## Plasmodium falciparum PF3D7_0715800 Drug/metabolite transporter DMT1, putative

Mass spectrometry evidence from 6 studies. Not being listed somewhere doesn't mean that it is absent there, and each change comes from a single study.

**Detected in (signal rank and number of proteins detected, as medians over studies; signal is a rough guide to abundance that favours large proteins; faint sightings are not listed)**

gametocytes | #710 of 4300 (1 study)
cultured cells | #1500 of 3800 (2 studies, 1300 to 1800)
stage V gametocytes | #1200 of 2300 (1 study)
cultured cells (Plasmodium falciparum with Homo sapiens) | #1500 of 2600 (1 study)
asexual blood stage (Plasmodium falciparum with Homo sapiens) | #3300 of 5900 (1 study)

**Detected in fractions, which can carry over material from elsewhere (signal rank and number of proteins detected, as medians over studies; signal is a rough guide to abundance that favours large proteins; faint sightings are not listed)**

gametocytes, 25-35% sucrose fraction | #460 of 1600 (1 study)